Bordetella pertussis fhaB Filamentous hemagglutinin [P12255]

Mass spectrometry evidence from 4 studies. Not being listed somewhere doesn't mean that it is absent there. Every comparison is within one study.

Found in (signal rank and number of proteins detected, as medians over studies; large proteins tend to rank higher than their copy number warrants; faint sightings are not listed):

- cultured cells [no. 41 of 1500 (4 studies, 16 to 520)]

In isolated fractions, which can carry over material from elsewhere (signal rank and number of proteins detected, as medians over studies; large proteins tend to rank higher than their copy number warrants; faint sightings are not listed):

- cultured cells, culture medium [no. 1 of 710 (1 study)]

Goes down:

- iron-depleted vs iron-replete medium, wild type — Bordetella pertussis Tohama I cultured in Steiner-Scholte medium — 3-fold (n=4)
- iron-depleted vs iron-replete medium, hfq mutant — Bordetella pertussis Tohama I cultured in Steiner-Scholte medium — 1.7-fold (n=4)
- JN1 rplN 5'-UTR mutant vs wild type — TCA-precipitated culture supernatant of Bordetella pertussis Tohama I grown in Stainer-Scholte medium — 3.1-fold (n=3)
- 50 mM MgSO4 modulating conditions vs non-modulating conditions, in wild type — Bordetella pertussis Tohama I cells grown in Stainer-Scholte medium — 3.2-fold (n=5)